**LIM domain-containing protein 1 (LIMD1) in Bos taurus**

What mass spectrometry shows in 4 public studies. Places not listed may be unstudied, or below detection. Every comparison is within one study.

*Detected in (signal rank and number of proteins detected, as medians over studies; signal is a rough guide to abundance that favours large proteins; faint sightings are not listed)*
myoblasts; #2100 of 4800 (1 study)
testis; #2200 of 4400 (1 study)
MDBK cells; #1900 of 3100 (1 study)
MDBK cells (Bos taurus with Caprine alphaherpesvirus 1); #2000 of 3100 (1 study)
granulosa cells; #2300 of 4100 (1 study)